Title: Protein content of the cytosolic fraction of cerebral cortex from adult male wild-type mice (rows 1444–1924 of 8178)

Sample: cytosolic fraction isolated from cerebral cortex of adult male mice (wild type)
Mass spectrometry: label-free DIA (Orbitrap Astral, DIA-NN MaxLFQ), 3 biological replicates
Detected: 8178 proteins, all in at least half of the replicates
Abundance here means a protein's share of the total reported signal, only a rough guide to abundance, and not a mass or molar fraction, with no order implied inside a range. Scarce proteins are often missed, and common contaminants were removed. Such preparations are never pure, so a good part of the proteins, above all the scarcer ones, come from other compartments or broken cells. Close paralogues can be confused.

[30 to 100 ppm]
2410002F23Rik
Acetoacetyl-CoA synthetase (Aacs)
Protein AAR2 homolog (Aar2)
ATP-binding cassette sub-family E member 1 (Abce1)
Lysophosphatidylserine lipase ABHD12 (Abhd12)
Putative protein-lysine deacylase ABHD14B (Abhd14b)
Monoacylglycerol lipase ABHD6 (Abhd6)
Long-chain specific acyl-CoA dehydrogenase, mitochondrial (Acadl)
Acyl-coenzyme A thioesterase 13 (Acot13)
Acyl-coenzyme A thioesterase 2, mitochondrial (Acot2)
Long-chain-fatty-acid--CoA ligase ACSBG1 (Acsbg1)
Actin-related protein 10 (Actr10)
Disintegrin and metalloproteinase domain-containing protein 23 (Adam23)
Gamma-adducin (Add3)
Adhesion G protein-coupled receptor L1 (Adgrl1)
Adhesion G protein-coupled receptor L2 (Adgrl2)
ADP-ribosylhydrolase ARH1 (Adprh)
Proteasomal ubiquitin receptor ADRM1 (Adrm1)
ATPase family gene 2 protein homolog A (Afg2a)
Arf-GAP with GTPase, ANK repeat and PH domain-containing protein 1 (Agap1)
Acylglycerol kinase, mitochondrial (Agk)
Alpha-2-HS-glycoprotein (Ahsg)
1,5-anhydro-D-fructose reductase (Akr1e2)
RAC-gamma serine/threonine-protein kinase (Akt3)
CD166 antigen (Alcam)
Aldehyde dehydrogenase 1A1 (Aldh1a1)
Aldehyde dehydrogenase, mitochondrial (Aldh2)
Methylmalonate-semialdehyde/malonate-semialdehyde dehydrogenase [acylating], mitochondrial (Aldh6a1)
AMP deaminase 2 (Ampd2)
Rabankyrin-5 (Ankfy1)
Mineralization regulator ANKH (Ankh)
Ankyrin repeat and IBR domain-containing protein 1 (Ankib1)
Ankyrin repeat domain-containing protein 17 (Ankrd17)
Acidic leucine-rich nuclear phosphoprotein 32 family member B (Anp32b)
Annexin A11 (Anxa11)
Adipocyte plasma membrane-associated protein (Apmap)
Coatomer subunit delta (Arcn1)
ADP-ribosylation factor 6 (Arf6)
Brefeldin A-inhibited guanine nucleotide-exchange protein 1 (Arfgef1)
Brefeldin A-inhibited guanine nucleotide-exchange protein 2 (Arfgef2)
Arfaptin-2 (Arfip2)
Arhgef11
Rho guanine nucleotide exchange factor 7 (Arhgef7)
PRA1 family protein 3 (Arl6ip5)
ADP-ribosylation factor-like protein 8B (Arl8b)
Armadillo repeat-containing protein 1 (Armc1)
Armadillo-like helical domain-containing protein 3 (Armh3)
Arginyl-tRNA--protein transferase 1 (Ate1)
Autophagy-related protein 2 homolog B (Atg2b)
Ubiquitin-like-conjugating enzyme ATG3 (Atg3)
Copper transport protein ATOX1 (Atox1)
Endoplasmic reticulum transmembrane helix translocase (Atp13a1)
Sodium/potassium-transporting ATPase subunit beta-3 (Atp1b3)
ATP synthase F(0) complex subunit e, mitochondrial (Atp5me)
ATP synthase F(0) complex subunit j, mitochondrial (Atp5mj)
V-type proton ATPase subunit F (Atp6v1f)
BRISC and BRCA1-A complex member 1 (Babam1)
Bcl-2-associated transcription factor 1 (Bclaf1)
D-beta-hydroxybutyrate dehydrogenase, mitochondrial (Bdh1)
Dual E2 ubiquitin-conjugating enzyme/E3 ubiquitin-protein ligase BIRC6 (Birc6)
Serine/threonine-protein kinase B-raf (Braf)
BMP/retinoic acid-inducible neural-specific protein 1 (Brinp1)
Protein BRICK1 (Brk1)
BRO1 domain-containing protein BROX (Brox)
Mitotic checkpoint protein BUB3 (Bub3)
Carbonic anhydrase 1 (Ca1)
Voltage-dependent calcium channel gamma-8 subunit (Cacng8)
Cell adhesion molecule 4 (Cadm4)
Calpain-1 catalytic subunit (Capn1)
Calpain-2 catalytic subunit (Capn2)
Calpain small subunit 1 (Capns1)
F-actin-capping protein subunit alpha-1 (Capza1)
Calcium-regulated heat stable protein 1 (Carhsp1)
Caspase-3 (Casp3)
Chromobox protein homolog 1 (Cbx1)
Chromobox protein homolog 3 (Cbx3)
Coiled-coil domain-containing protein 91 (Ccdc91)
CD81 antigen (Cd81)
Cadherin-13 (Cdh13)
Centrosomal protein of 170 kDa protein B (Cep170b)
Neural cell adhesion molecule L1-like protein (Chl1)
Rab proteins geranylgeranyltransferase component A 1 (Chm)
Anamorsin (Ciapin1)
CLIP-associating protein 1 (Clasp1)
CAP-Gly domain-containing linker protein 1 (Clip1)
CAP-Gly domain-containing linker protein 2 (Clip2)
Putative lipid scramblase CLPTM1 (Clptm1)
Calsyntenin-1 (Clstn1)
Clusterin (Clu)
Clavesin-1 (Clvs1)
Connector enhancer of kinase suppressor of ras 2 (Cnksr2)
Protein canopy homolog 2 (Cnpy2)
Ciliary neurotrophic factor receptor subunit alpha (Cntfr)
Contactin-associated protein 1 (Cntnap1)
Conserved oligomeric Golgi complex subunit 4 (Cog4)
Coatomer subunit zeta-1 (Copz1)
Cytochrome c oxidase subunit 5A, mitochondrial (Cox5a)
Cytochrome c oxidase subunit 5B, mitochondrial (Cox5b)
Cytochrome c oxidase subunit 6B1 (Cox6b1)
Cytochrome c oxidase subunit 7B, mitochondrial (Cox7b)
Serine/threonine-protein phosphatase CPPED1 (Cpped1)
Cleavage and polyadenylation specificity factor subunit 7 (Cpsf7)
Protein cereblon (Crbn)
Cysteine-rich protein 2 (Crip2)
Crk-like protein (Crkl)
Quinone oxidoreductase (Cryz)
Quinone oxidoreductase-like protein 1 (Cryzl1)
Casein kinase II subunit alpha' (Csnk2a2)
Chondroitin sulfate proteoglycan 5 (Cspg5)
Catenin alpha-1 (Ctnna1)
Catenin alpha-2 (Ctnna2)
CTP synthase 1 (Ctps1)
Cullin-2 (Cul2)
Ubiquitin carboxyl-terminal hydrolase CYLD (Cyld)
Cytohesin-3 (Cyth3)
CXXC motif containing zinc binding protein (Czib)
Serine/threonine-protein kinase DCLK2 (Dclk2)
ATP-dependent RNA helicase DDX42 (Ddx42)
Diacylglycerol kinase beta (Dgkb)
Diacylglycerol kinase gamma (Dgkg)
Diacylglycerol kinase zeta (Dgkz)
ATP-dependent RNA helicase DHX29 (Dhx29)
Disco-interacting protein 2 homolog B (Dip2b)
Dip2c
GTP-binding protein Di-Ras1 (Diras1)
DnaJ homolog subfamily C member 16 (Dnajc16)
Inactive dipeptidyl peptidase 10 (Dpp10)
Dipeptidyl peptidase 3 (Dpp3)
Cytoplasmic dynein 1 intermediate chain 2 (Dync1i2)
Ethylmalonyl-CoA decarboxylase (Echdc1)
Enoyl-CoA hydratase, mitochondrial (Echs1)
EEF1A lysine methyltransferase 1 (Eef1akmt1)
EH domain-containing protein 1 (Ehd1)
Eukaryotic translation initiation factor 2A (Eif2a)
Translation initiation factor eIF2B subunit epsilon (Eif2b5)
Eukaryotic translation initiation factor 2 subunit 2 (Eif2s2)
Eukaryotic translation initiation factor 3 subunit J-A (Eif3j1)
Eukaryotic translation initiation factor 4E type 2 (Eif4e2)
Eukaryotic translation initiation factor 6 (Eif6)
EARP and GARP complex-interacting protein 1 (Eipr1)
ELAV-like protein 2 (Elavl2)
ELAV-like protein 4 (Elavl4)
Engulfment and cell motility protein 2 (Elmo2)
Elongator complex protein 2 (Elp2)
Glycerophosphocholine cholinephosphodiesterase ENPP6 (Enpp6)
Bifunctional epoxide hydrolase 2 (Ephx2)
Epsin-2 (Epn2)
Epidermal growth factor receptor substrate 15-like 1 (Eps15l1)
ERI1 exoribonuclease 3 (Eri3)
Eukaryotic peptide chain release factor subunit 1 (Etf1)
Electron transfer flavoprotein subunit alpha, mitochondrial (Etfa)
Electron transfer flavoprotein subunit beta (Etfb)
Ethanolamine kinase 1 (Etnk1)
Exocyst complex component 4 (Exoc4)
FAS-associated factor 1 (Faf1)
Constitutive coactivator of PPAR-gamma-like protein 1 (FAM120A)
FERM, ARHGEF and pleckstrin domain-containing protein 1 (Farp1)
F-box only protein 44 (Fbxo44)
Fibroblast growth factor 12 (Fgf12)
Four and a half LIM domains protein 1 (Fhl1)
Peptidyl-prolyl cis-trans isomerase FKBP5 (Fkbp5)
Flotillin-1 (Flot1)
Flotillin-2 (Flot2)
Fructosamine-3-kinase (Fn3k)
Fucose mutarotase (Fuom)
RNA-binding protein FXR1 (Fxr1)
RNA-binding protein FXR2 (Fxr2)
FXYD domain-containing ion transport regulator 6 (Fxyd6)
FXYD domain-containing ion transport regulator 7 (Fxyd7)
Glucose-6-phosphate 1-dehydrogenase X (G6pdx)
Gamma-aminobutyric acid receptor subunit alpha-1 (Gabra1)
Galactokinase (Galk1)
Neutral alpha-glucosidase C (Ganc)
Growth arrest-specific protein 7 (Gas7)
Golgi-specific brefeldin A-resistance guanine nucleotide exchange factor 1 (Gbf1)
Glutamate--cysteine ligase catalytic subunit (Gclc)
GDP-D-glucose phosphorylase 1 (Gdpgp1)
Gamma-glutamylcyclotransferase (Ggct)
Glutathione hydrolase 7 (Ggt7)
Gap junction alpha-1 protein (Gja1)
GMP reductase 1 (Gmpr)
Gnas
Guanine nucleotide-binding protein G(I)/G(S)/G(O) subunit gamma-12 (Gng12)
Glucosamine-6-phosphate deaminase 1 (Gnpda1)
G-protein coupled receptor 37-like 1 (Gpr37l1)
G protein-regulated inducer of neurite outgrowth 1 (Gprin1)
Glutathione peroxidase 1 (Gpx1)
Glutamate receptor ionotropic, NMDA 1 (Grin1)
Glutamate receptor ionotropic, NMDA 3A (Grin3a)
Metabotropic glutamate receptor 3 (Grm3)
Glutathione synthetase (Gss)
Glutathione S-transferase Mu 7 (Gstm7)
Maleylacetoacetate isomerase (Gstz1)
Gucy1a2
Histone H3.1 (H3c1)
Histone H4 (H4c1)
Trifunctional enzyme subunit alpha, mitochondrial (Hadha)
Hyaluronan and proteoglycan link protein 4 (Hapln4)
Hepatoma-derived growth factor-related protein 3 (Hdgfl3)
Vigilin (Hdlbp)
E3 ubiquitin-protein ligase HECTD1 (Hectd1)
Hepatic and glial cell adhesion molecule (Hepacam)
Protein Hikeshi (Hikeshi)
Hydroxymethylglutaryl-CoA synthase, cytoplasmic (Hmgcs1)
Histamine N-methyltransferase (Hnmt)
Heterogeneous nuclear ribonucleoprotein H2 (Hnrnph2)
Heterogeneous nuclear ribonucleoprotein L (Hnrnpl)
Heterogeneous nuclear ribonucleoprotein U-like protein 1 (Hnrnpul1)
Homer protein homolog 2 (Homer2)
Hemopexin (Hpx)
GTPase HRas (Hras)
Heat shock 70 kDa protein 1-like (Hspa1l)
Immunoglobulin kappa constant (Igkc)
Interleukin enhancer-binding factor 2 (Ilf2)
Voltage-gated potassium channel subunit beta-2 (Kcnab2)
BTB/POZ domain-containing protein KCTD12 (Kctd12)
BTB/POZ domain-containing protein KCTD16 (Kctd16)
Kinesin-like protein KIF3B (Kif3b)
Kinesin-1 heavy chain (Kif5b)
KIF-binding protein (Kifbp)
Kinesin light chain 1 (Klc1)
Kelch-like protein 3 (Klhl3)
Importin subunit alpha-4 (Kpna3)
Importin subunit alpha-3 (Kpna4)
Importin subunit alpha-7 (Kpna6)
Neural cell adhesion molecule L1 (L1cam)
LIM domain-binding protein 1 (Ldb1)
Protein lin-7 homolog A (Lin7a)
Protein lin-7 homolog B (Lin7b)
Hormone-sensitive lipase (Lipe)
Leucine-rich repeat-containing protein 47 (Lrrc47)
Leucine-rich repeat-containing protein 59 (Lrrc59)
Leucine-rich repeat transmembrane neuronal protein 4 (Lrrtm4)
Protein LSM12 (Lsm12)
Protein LSM14 homolog B (Lsm14b)
U6 snRNA-associated Sm-like protein LSm4 (Lsm4)
Acyl-protein thioesterase 1 (Lypla1)
Leucine zipper transcription factor-like protein 1 (Lztfl1)
ADP-ribose glycohydrolase MACROD2 (Macrod2)
Myelin-associated glycoprotein (Mag)
Dual specificity mitogen-activated protein kinase kinase 2 (Map2k2)
MAP7 domain-containing protein 2 (Map7d2)
Membrane-bound acylglycerophosphatidylinositol O-acyltransferase MBOAT7 (Mboat7)
Malignant T-cell-amplified sequence 1 (Mcts1)
Magnesium-dependent phosphatase 1 (Mdp1)
NADP-dependent malic enzyme, mitochondrial (Me3)
Methionine aminopeptidase 1 (Metap1)
Methionine aminopeptidase 2 (Metap2)
Glutathione S-transferase 3, mitochondrial (Mgst3)
MOB-like protein phocein (Mob4)
Mitochondrial pyruvate carrier 2 (Mpc2)
MAGUK p55 subfamily member 3 (Mpp3)
Methylthioribose-1-phosphate isomerase (Mri1)
Cytochrome b (Mt-Cyb)
ATP synthase F(0) complex subunit 8 (Mtatp8)
C-1-tetrahydrofolate synthase, cytoplasmic (Mthfd1)
Serine/threonine-protein kinase mTOR (Mtor)
Methionine synthase (Mtr)
Myosin regulatory light polypeptide 9 (Myl9)
Unconventional myosin-XVIIIa (Myo18a)
NAC-alpha domain-containing protein 1 (Nacad)
N-acetyl-D-glucosamine kinase (Nagk)
N-acetylneuraminate-9-phosphate synthase (Nans)
ATP-dependent (S)-NAD(P)H-hydrate dehydratase (Naxd)
Neural cell adhesion molecule 2 (Ncam2)
NADH dehydrogenase [ubiquinone] 1 alpha subcomplex subunit 12 (Ndufa12)
NADH dehydrogenase [ubiquinone] 1 alpha subcomplex subunit 13 (Ndufa13)
NADH dehydrogenase [ubiquinone] 1 alpha subcomplex subunit 6 (Ndufa6)
NADH dehydrogenase [ubiquinone] 1 beta subcomplex subunit 10 (Ndufb10)
NADH dehydrogenase [ubiquinone] 1 beta subcomplex subunit 4 (Ndufb4)
E3 ubiquitin-protein ligase NEDD4 (Nedd4)
E3 ubiquitin-protein ligase NEDD4-like (Nedd4l)
Ubiquitin-like protein NEDD8 (Nedd8)
Na(+)/H(+) exchange regulatory cofactor NHE-RF1 (Nherf1)
NIF3-like protein 1 (Nif3l1)
Protein NipSnap homolog 2 (Nipsnap2)
Nischarin (Nisch)
Neuroligin-2 (Nlgn2)
Neuroligin-3 (Nlgn3)
Glycylpeptide N-tetradecanoyltransferase 2 (Nmt2)
Nucleolar protein 3 (Nol3)
Non-POU domain-containing octamer-binding protein (Nono)
Nucleolar protein 56 (Nop56)
Nuclear protein localization protein 4 homolog (Nploc4)
Neuronal pentraxin receptor (Nptxr)
Nrxn1
Nrxn3
Diphosphoinositol polyphosphate phosphohydrolase 2 (Nudt4)
Ogdhl
Dynamin-like GTPase OPA1, mitochondrial (Opa1)
Oxysterol-binding protein-related protein 6 (Osbpl6)
tRNA N6-adenosine threonylcarbamoyltransferase (Osgep)
Ubiquitin thioesterase otulin (Otulin)
Serine/threonine-protein kinase OSR1 (Oxsr1)
Protein kinase C and casein kinase substrate in neurons protein 2 (Pacsin2)
PALM2-AKAP2 fusion protein (Pakap)
Bifunctional 3'-phosphoadenosine 5'-phosphosulfate synthase 1 (Papss1)
Pyruvate carboxylase, mitochondrial (Pc)
Pcdh1
Choline-phosphate cytidylyltransferase B (Pcyt1b)
Protein disulfide-isomerase A4 (Pdia4)
Peflin (Pef1)
PEX5-related protein (Pex5l)
Prefoldin subunit 2 (Pfdn2)
Phosphoglycerate mutase 2 (Pgam2)
PiggyBac transposable element-derived protein 5 (Pgbd5)
Phosphoacetylglucosamine mutase (Pgm3)
Phactr2
Phosphatidylinositol-binding clathrin assembly protein (Picalm)
Phosphoinositide 3-kinase adapter protein 1 (Pik3ap1)
PITH domain-containing protein 1 (Pithd1)
Cytoplasmic phosphatidylinositol transfer protein 1 (Pitpnc1)
Membrane-associated phosphatidylinositol transfer protein 1 (Pitpnm1)
Membrane-associated phosphatidylinositol transfer protein 2 (Pitpnm2)
1-phosphatidylinositol 4,5-bisphosphate phosphodiesterase gamma-1 (Plcg1)
Inactive phospholipase C-like protein 2 (Plcl2)
Plekha5
Phosphomannomutase 1 (Pmm1)
Purine nucleoside phosphorylase (Pnp)
Pyridoxine-5'-phosphate oxidase (Pnpo)
DNA polymerase delta subunit 3 (Pold3)
DNA-directed RNA polymerases I and III subunit RPAC2 (Polr1d)
Protein phosphatase 1G (Ppm1g)
Protein phosphatase 1 regulatory subunit 12A (Ppp1r12a)
Protein phosphatase inhibitor 2 (Ppp1r2)
Protein phosphatase 1 regulatory subunit 37 (Ppp1r37)
Neurabin-2 (Ppp1r9b)
Serine/threonine-protein phosphatase 2A catalytic subunit beta isoform (Ppp2cb)
Serine/threonine-protein phosphatase 2A 55 kDa regulatory subunit B delta isoform (Ppp2r2d)
Serine/threonine-protein phosphatase 2A 56 kDa regulatory subunit alpha isoform (Ppp2r5a)
Serine/threonine-protein phosphatase 2A 56 kDa regulatory subunit gamma isoform (Ppp2r5c)
Serine/threonine-protein phosphatase 4 catalytic subunit (Ppp4c)
Serine/threonine-protein phosphatase 6 regulatory subunit 1 (Ppp6r1)
Serine/threonine-protein phosphatase 6 regulatory subunit 2 (Ppp6r2)
Serine/threonine-protein phosphatase 6 regulatory subunit 3 (Ppp6r3)
Glucosidase 2 subunit beta (Prkcsh)
Protein arginine N-methyltransferase 5 (Prmt5)
Pre-mRNA-processing factor 19 (Prpf19)
U4/U6 small nuclear ribonucleoprotein Prp3 (Prpf3)
U4/U6 small nuclear ribonucleoprotein Prp4 (Prpf4)
Protein PRRC2C (Prrc2c)
Peroxiredoxin-like 2A (Prxl2a)
Prostamide/prostaglandin F synthase (Prxl2b)
Prosaposin (Psap)
PH and SEC7 domain-containing protein 1 (Psd)
Proteasome activator complex subunit 2 (Psme2)
Phosphatidylinositol 3,4,5-trisphosphate 3-phosphatase and dual-specificity protein phosphatase PTEN (Pten)
Prostaglandin reductase 2 (Ptgr2)
Focal adhesion kinase 1 (Ptk2)
Tyrosine-protein phosphatase non-receptor type 5 (Ptpn5)
Receptor-type tyrosine-protein phosphatase N2 (Ptprn2)
Parvalbumin alpha (Pvalb)
Periodic tryptophan protein 1 homolog (Pwp1)
Queuosine 5'-phosphate N-glycosylase/hydrolase (QNG1)
Ras-related protein Rab-18 (Rab18)
Ras-related protein Rab-39B (Rab39b)
Ras-related protein Rab-4A (Rab4a)
Rab GTPase-activating protein 1 (Rabgap1)
Geranylgeranyl transferase type-2 subunit beta (Rabggtb)
Rab-like protein 6 (Rabl6)
Ran GTPase-activating protein 1 (Rangap1)
Rap guanine nucleotide exchange factor 2 (Rapgef2)
Raph1
RNA binding protein fox-1 homolog 3 (Rbfox3)
RNA-binding protein 39 (Rbm39)
E3 ubiquitin-protein ligase RBX1 (Rbx1)
Receptor expression-enhancing protein 2 (Reep2)
RELT-like protein 2 (Rell2)
RAB7A-interacting MON1-CCZ1 complex subunit 1 (Rimoc1)
Retinaldehyde-binding protein 1 (Rlbp1)
Regulator of microtubule dynamics protein 3 (Rmdn3)
RING finger protein 141 (Rnf141)
RNA-binding protein Ro60 (RO60)
Dolichyl-diphosphooligosaccharide--protein glycosyltransferase subunit 1 (Rpn1)
Dolichyl-diphosphooligosaccharide--protein glycosyltransferase subunit 2 (Rpn2)
Ribosomal protein S6 kinase alpha-5 (Rps6ka5)
Ras-related GTP-binding protein A (Rraga)
Ras-related GTP-binding protein C (Rragc)
Reticulon-4 receptor (Rtn4r)
Small COPII coat GTPase SAR1A (Sar1a)
SAP domain-containing ribonucleoprotein (Sarnp)
SCY1-like protein 2 (Scyl2)
Succinate dehydrogenase [ubiquinone] iron-sulfur subunit, mitochondrial (Sdhb)
Protein sidekick-2 (Sdk2)
SEC14-like protein 2 (Sec14l2)
Sec24b
Sec24c
Protein transport protein Sec61 subunit alpha isoform 2 (Sec61a2)
Methanethiol oxidase (Selenbp1)
Septin-4 (Septin4)
Septin-9 (Septin9)
Alpha-1-antitrypsin 1-2 (Serpina1b)
Leukocyte elastase inhibitor A (Serpinb1a)
Pigment epithelium-derived factor (Serpinf1)
SEC14 domain and spectrin repeat-containing protein 1 (Sestd1)
Splicing factor, proline- and glutamine-rich (Sfpq)
Sideroflexin-5 (Sfxn5)
SH2B adapter protein 2 (Sh2b2)
Adapter Sh3bgrl (Sh3bgrl)
SH3 and multiple ankyrin repeat domains protein 1 (Shank1)
NAD-dependent protein deacetylase sirtuin-3 (Sirt3)
Neutral amino acid transporter A (Slc1a4)
Mitochondrial adenyl nucleotide antiporter SLC25A23 (Slc25a23)
Probable proton-coupled zinc antiporter SLC30A3 (Slc30a3)
Sodium-dependent neutral amino acid transporter SLC6A17 (Slc6a17)
Stromal membrane-associated protein 2 (Smap2)
Staphylococcal nuclease domain-containing protein 1 (Snd1)
Small nuclear ribonucleoprotein-associated protein B (Snrpb)
Small nuclear ribonucleoprotein Sm D1 (Snrpd1)
Small nuclear ribonucleoprotein G (Snrpg)
Sorting nexin-2 (Snx2)
Sorting nexin-27 (Snx27)
Sorting nexin-3 (Snx3)
Sortilin (Sort1)
SPARC-like protein 1 (Sparcl1)
Sptbn4
SLIT-ROBO Rho GTPase-activating protein 2 (Srgap2)
SLIT-ROBO Rho GTPase-activating protein 3 (Srgap3)
Srp72
Alpha-N-acetylneuraminate alpha-2,8-sialyltransferase ST8SIA3 (St8sia3)
Striatin-3 (Strn3)
Protein stum homolog (Stum)
Syntaxin-16 (Stx16)
Syntaxin-7 (Stx7)
Synaptoporin (Synpr)
TAR DNA-binding protein 43 (Tardbp)
Tubulin-specific chaperone D (Tbcd)
Serine/threonine-protein kinase TBK1 (Tbk1)
Tectonin beta-propeller repeat-containing protein 1 (Tecpr1)
Transmembrane 9 superfamily member 2 (Tm9sf2)
Transmembrane emp24 domain-containing protein 2 (Tmed2)
Tmed7
Transmembrane protein 33 (Tmem33)
Thioredoxin-related transmembrane protein 2 (Tmx2)
Thioredoxin-related transmembrane protein 4 (Tmx4)
Traf2 and NCK-interacting protein kinase (Tnik)
Mitochondrial import receptor subunit TOM34 (Tomm34)
Tumor protein D54 (Tpd52l2)
Tumor protein p63-regulated gene 1-like protein (Tprg1l)
Transformer-2 protein homolog beta (Tra2b)
E3 ubiquitin-protein ligase TRIM32 (Trim32)
Triple functional domain protein (Trio)
tRNA (adenine(58)-N(1))-methyltransferase non-catalytic subunit TRM6 (Trmt6)
Pre-rRNA-processing protein TSR2 homolog (Tsr2)
Transthyretin (Ttr)
Tubulin gamma-1 chain (Tubg1)
Splicing factor U2AF 35 kDa subunit (U2af1)
Splicing factor U2AF 65 kDa subunit (U2af2)
Ubiquitin-like modifier-activating enzyme 5 (Uba5)
Ubiquitin conjugation factor E4 B (Ube4b)
Ubiquitin-like domain-containing CTD phosphatase 1 (Ublcp1)
UBX domain-containing protein 7 (Ubxn7)
Ubiquitin carboxyl-terminal hydrolase isozyme L5 (Uchl5)
Ubiquitin-fold modifier-conjugating enzyme 1 (Ufc1)
Netrin receptor UNC5C (Unc5c)
Regulator of nonsense transcripts 1 (Upf1)
Cytochrome b-c1 complex subunit 9 (Uqcr10)
Uroporphyrinogen decarboxylase (Urod)
Ubiquitin carboxyl-terminal hydrolase 47 (Usp47)
Vesicle-associated membrane protein 1 (Vamp1)
Vinculin (Vcl)
Vimentin (Vim)
Vacuolar protein-sorting-associated protein 25 (Vps25)
Vacuolar protein sorting-associated protein 26A (Vps26a)
Vacuolar protein sorting-associated protein 45 (Vps45)
Vacuolar protein sorting-associated protein 53 homolog (Vps53)
Vesicle transport through interaction with t-SNAREs homolog 1B (Vti1b)
WD repeat-containing protein 13 (Wdr13)
WD repeat-containing protein 47 (Wdr47)
WD repeat-containing protein 54 (Wdr54)
WD repeat-containing protein 82 (Wdr82)
Wolframin (Wfs1)
WAS/WASL-interacting protein family member 3 (Wipf3)
Xanthine dehydrogenase/oxidase (Xdh)
Exportin-T (Xpot)
X-ray repair cross-complementing protein 5 (Xrcc5)
YEATS domain-containing protein 2 (Yeats2)
3'-5' RNA helicase YTHDC2 (Ythdc2)
YTH domain-containing family protein 3 (Ythdf3)
Zinc finger C2HC domain-containing protein 1A (Zc2hc1a)
Zinc finger ZZ-type and EF-hand domain-containing protein 1 (Zzef1)